## Human INA-6 myeloma cell lysate proteins captured by biotinylated alkaloid probe BG137 versus plain streptavidin beads

Streptavidin beads carrying a biotinylated naphthylisoquinoline alkaloid probe (BG137) were incubated with lysate from INA-6 human myeloma cells, and captured proteins were compared with those bound by beads carrying no probe. The experiment was part of a search for binding partners of ancistrocladinium A, an alkaloid that induces apoptosis in myeloma cells. Which probe code corresponds to which derivative is not stated in the source.

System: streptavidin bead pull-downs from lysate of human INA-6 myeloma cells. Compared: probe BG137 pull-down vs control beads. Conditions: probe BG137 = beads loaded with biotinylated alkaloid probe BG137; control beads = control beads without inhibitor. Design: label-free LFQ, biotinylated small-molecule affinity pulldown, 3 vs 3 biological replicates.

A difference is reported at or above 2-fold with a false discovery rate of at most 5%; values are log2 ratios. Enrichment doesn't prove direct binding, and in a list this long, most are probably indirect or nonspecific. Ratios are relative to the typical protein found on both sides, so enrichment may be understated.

Of 1155 proteins compared, 108 were enriched.

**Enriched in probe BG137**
symbol	protein	log2 fold change	consistent replicates
HNRNPDL	Heterogeneous nuclear ribonucleoprotein D-like	+8.6	3/3
BAG4	BAG family molecular chaperone regulator 4	+8.2	2/2
AKAP8	A-kinase anchor protein 8	+8.1	3/3
KHSRP	Far upstream element-binding protein 2	+6.9	3/3
GEMIN2	Gem-associated protein 2	+6.8	3/3
FLI1	Friend leukemia integration 1 transcription factor	+6.6	2/2
TAF15	TATA-binding protein-associated factor 2N	+6.3	3/3
HNRNPUL1	Heterogeneous nuclear ribonucleoprotein U-like protein 1	+6.3	3/3
HNRNPH3	Heterogeneous nuclear ribonucleoprotein H3	+6.2	3/3
GEMIN6	Gem-associated protein 6	+6.2	3/3
KHDRBS1	KH domain-containing, RNA-binding, signal transduction-associated protein 1	+6.2	3/3
SEC16A	Protein transport protein sec16	+6.0	3/3
CDKN2AIPNL	CDKN2AIP N-terminal-like protein	+5.8	2/2
MFAP1	Microfibrillar-associated protein 1	+5.7	2/2
FUS	RNA-binding protein FUS	+5.3	3/3
HNRNPF	Heterogeneous nuclear ribonucleoprotein F	+5.3	3/3
AKAP8L	A-kinase anchor protein 8-like	+5.3	3/3
RBM4B	RNA-binding protein 4B	+5.2	2/2
NKRF	NF-kappa-B-repressing factor	+5.1	2/2
FUBP1	Far upstream element-binding protein 1	+5.1	3/3
RBM38/RBM24	RNA-binding protein 38	+5.0	2/2
HNRNPH1	Heterogeneous nuclear ribonucleoprotein H	+4.9	3/3
STRBP	Spermatid perinuclear RNA-binding protein	+4.9	2/2
HNRNPAB	Heterogeneous nuclear ribonucleoprotein A/B	+4.8	3/3
SEC13	Protein SEC13 homolog	+4.8	3/3
HNRNPH2	Heterogeneous nuclear ribonucleoprotein H2	+4.8	3/3
EWSR1	RNA-binding protein EWS	+4.8	3/3
ZNF326	DBIRD complex subunit ZNF326	+4.7	2/2
RBM17	Splicing factor 45	+4.7	2/2
HNRNPD	Heterogeneous nuclear ribonucleoprotein D0	+4.6	3/3
DAZAP1	DAZ-associated protein 1	+4.4	3/3
H1-10	Histone H1.10	+4.3	2/2
POU2AF1	POU domain class 2-associating factor 1	+4.3	2/2
SMN1	Survival motor neuron protein	+4.3	3/3
SRSF9	Serine/arginine-rich splicing factor 9	+4.2	3/3
MRPL49	Large ribosomal subunit protein mL49	+4.1	3/3
HNRNPA2B1	Heterogeneous nuclear ribonucleoproteins A2/B1	+4.0	3/3
MRPL50	Large ribosomal subunit protein mL50	+3.9	3/3
TNRC6B	Trinucleotide repeat-containing gene 6B protein	+3.8	3/3
DDX3Y	ATP-dependent RNA helicase DDX3Y	+3.8	3/3
H1-2	Histone H1.2	+3.8	3/3
SNRPC	U1 small nuclear ribonucleoprotein C	+3.7	3/3
SF1	Splicing factor 1	+3.7	3/3
H1-5	Histone H1.5	+3.7	2/2
YBX3	Y-box-binding protein 3	+3.7	3/3
MAP4	Microtubule-associated protein 4	+3.6	2/2
SRSF11	Serine/arginine-rich splicing factor 11	+3.5	3/3
RBM3	RNA-binding protein 3	+3.5	2/2
BCLAF1	Bcl-2-associated transcription factor 1	+3.5	3/3
DDX3X	ATP-dependent RNA helicase DDX3X	+3.5	3/3
YTHDF2	YTH domain-containing family protein 2	+3.4	3/3
MSI2	RNA-binding protein Musashi homolog 2	+3.4	3/3
SRSF3	Serine/arginine-rich splicing factor 3	+3.4	3/3
CASC3	Protein CASC3	+3.4	2/2
HNRNPK	Heterogeneous nuclear ribonucleoprotein K	+3.3	3/3
RBM4	RNA-binding protein 4	+3.3	3/3
ENY2	Transcription and mRNA export factor ENY2	+3.3	2/2
YBX1	Y-box-binding protein 1	+3.3	3/3
PDCD6	Programmed cell death protein 6	+3.2	3/3
HNRNPA3	Heterogeneous nuclear ribonucleoprotein A3	+3.2	3/3
RTRAF	RNA transcription, translation and transport factor protein	+3.1	3/3
UBAP2	Ubiquitin-associated protein 2	+3.0	3/3
MRPS23	Small ribosomal subunit protein mS23	+3.0	3/3
SRSF7	Serine/arginine-rich splicing factor 7	+3.0	3/3
YTHDF1	YTH domain-containing family protein 1	+3.0	3/3
HNRNPA0	Heterogeneous nuclear ribonucleoprotein A0	+3.0	3/3
RBM14	RNA-binding protein 14	+2.9	3/3
MRPS26	Small ribosomal subunit protein mS26	+2.8	3/3
ZNF609	Zinc finger protein 609	+2.8	3/3
LSM14A	Protein LSM14 homolog A	+2.8	3/3
UBAP2L	Ubiquitin-associated protein 2-like	+2.7	3/3
TRA2B	Transformer-2 protein homolog beta	+2.7	3/3
SYNCRIP	Heterogeneous nuclear ribonucleoprotein Q	+2.7	3/3
SRSF5	Serine/arginine-rich splicing factor 5	+2.7	3/3
CHLSN	Protein cholesin	+2.7	3/3
CIRBP	Cold-inducible RNA-binding protein	+2.7	3/3
ELAVL1	ELAV-like protein 1	+2.6	3/3
SRSF1	Serine/arginine-rich splicing factor 1	+2.6	3/3
ERH	Enhancer of rudimentary homolog	+2.5	3/3
SRSF2	Serine/arginine-rich splicing factor 2	+2.5	3/3
RPS21	Small ribosomal subunit protein eS21	+2.5	3/3
RBM8A	RNA-binding protein 8A	+2.4	3/3
FIP1L1	Pre-mRNA 3'-end-processing factor FIP1	+2.4	3/3
LYAR	Cell growth-regulating nucleolar protein	+2.3	3/3
CAPRIN1	Caprin-1	+2.3	3/3
CHERP	Calcium homeostasis endoplasmic reticulum protein	+2.3	3/3
RPS12	Small ribosomal subunit protein eS12	+2.1	3/3
TNRC6A	Trinucleotide repeat-containing gene 6A protein	+2.1	3/3

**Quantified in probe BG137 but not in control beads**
gene name	protein name	replicates detected
TIAL1	Nucleolysin TIAR	3/3
TIA1	Cytotoxic granule associated RNA binding protein TIA1	3/3
YTHDF3	YTH domain-containing family protein 3	3/3
LENG8	Leukocyte receptor cluster member 8	3/3
GEMIN7	Gem-associated protein 7	3/3
TRNAU1AP	tRNA selenocysteine 1-associated protein 1	3/3
NGRN	Neugrin	3/3
SNX9	Sorting nexin-9	3/3
ARL6IP4	ADP-ribosylation factor-like protein 6-interacting protein 4	3/3
MRPL53	Large ribosomal subunit protein mL53	3/3
PEF1	Peflin	3/3
MRPL54	Large ribosomal subunit protein mL54	3/3
RSRC1	Serine/Arginine-related protein 53	3/3
ISY1	Pre-mRNA-splicing factor ISY1 homolog	3/3
MRPS28	Small ribosomal subunit protein bS1m	3/3
MRPL17	Large ribosomal subunit protein bL17m	3/3
ZCCHC8	Zinc finger CCHC domain-containing protein 8	3/3
SAFB	Scaffold attachment factor B1	3/3
MRPL40	Large ribosomal subunit protein mL40	3/3
PAIP1	Polyadenylate-binding protein-interacting protein 1	3/3

The enriched set is rich in RNA-binding proteins. These include hnRNP H/F family members (HNRNPH1, HNRNPH2, HNRNPH3, HNRNPF), the FET proteins FUS, EWSR1 and TAF15, KH-domain proteins (KHSRP, FUBP1, KHDRBS1) and the stress-granule proteins TIA1 and TIAL1. The SMN complex proteins GEMIN2, GEMIN6 and GEMIN7 are also captured, and because lysate was used, many hits are likely co-purifying complex members rather than direct binders.